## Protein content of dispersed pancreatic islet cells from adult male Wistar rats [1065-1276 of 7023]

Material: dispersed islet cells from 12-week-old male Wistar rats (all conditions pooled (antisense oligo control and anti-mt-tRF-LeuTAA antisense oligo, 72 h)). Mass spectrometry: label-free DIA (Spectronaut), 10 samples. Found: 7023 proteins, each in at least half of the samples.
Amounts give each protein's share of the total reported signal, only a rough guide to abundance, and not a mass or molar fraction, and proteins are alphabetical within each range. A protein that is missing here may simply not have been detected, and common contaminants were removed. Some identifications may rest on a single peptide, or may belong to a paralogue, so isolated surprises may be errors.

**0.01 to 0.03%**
Abhd16a; Abr; Acads; Acsl5; Adk; Adss; Ahsa1; Akr7a2; Aldoc; Alg13; Ap1m1; Apeh; Arf5; Arpc1a; Atad3a; Atox1; Atxn2l; Banf1; Bckdha; Bin1; Bpnt2; Calu; Capn2; Caprin1; Cartpt; Casc4.
Ccar1; Ccdc6; Cd1d1; Cdh1; Cdk5rap3; Cgn; Chd4; Ckap5; Clic4; Clptm1; Clpx; Cmbl; Cnpy3; Coro1c; Cox6c2; Cr1l; Creld1; Crispld1; Crk; Cyfip1; Dcx; Ddhd2; Ddx21; Dennd4c; Diaph1; Dock7.
Dpysl3; Dync1i2; Eif3j; Eif3k; Eif6; Elp1; Eml2; Enah; Ezr; Fahd1; Fkbp3; Fnta; Gak; Gmppa; Gmps; Gna11; Gnl1; Gstm4; Guk1; Gusb; Hcfc1; Hibadh; Hnrnph2; Hnrnpr; Hsd17b12; Hspa1l.
Hyi; Igf2r; Ilf2; Ipo4; Irgm; Itpa; Kidins220; Klc1; Klc2; Larp1; Ldhb; Lgals1; Lnpep; LOC100912481; LOC103694865; Lss; Man2a1; Mat2b; Misp3; Mmut; Mpp6; Mthfd1l; Mtx2; Myg1; Naa15; Napa.
Ncam1; Nckap1; Ncln; Ndrg1; Ndufa13; Nedd4; Nhlrc2; Nipsnap2; Nln; Nop56; Nsun2; Nt5c3a; Nudc; Nudt5; Nup93; Nup98; Ociad1; Parp1; Pccb; Pcp4; Pdcd4; Pdcd6; Peg3; Pfkl; Pgm3; Phgdh.
Plaa; Pls3; Pmpcb; Pnpo; Pomgnt2; Ppm1b; Ppp1r12a; Prep; Prkar2b; Psmb4; Psmb7; Psmd12; Pycr2; Rab21; Rab3gap1; Rab5a; Rab6a; Rbm39; Rcn1; Rem2; RGD1563349; Rock1; Rpl30; Rpl35; Rps6ka3; Ruvbl1.
Ruvbl2; Scrib; Sdf2l1; Sdsl; Septin2; Septin7; Serbp1; Serpinb6a; Serping1; Sf3a3; Sil1; Skic8; Slc25a22; Slc38a10; Smc3; Snrnp70; Snx1; Soat1; Spock2; Srpra; Srrm2; Ssr4; Ssrp1; Stim1; Stoml2; Strn3.
Supt6h; Syp; Tagln; Tagln3; Tbc1d15; Tbcd; Tcerg1; Tcn2; Tf; Tfam; Timm9; Tkfc; Tln2; Tmed7; Tmem109; Tmpo; Tmx3; Txndc12; U2surp; Uba5; Ubap2l; Uchl5; Ugdh; Umps; Vasp; Vps45.
Vps4b; Wfs1; Wrn; Zw10.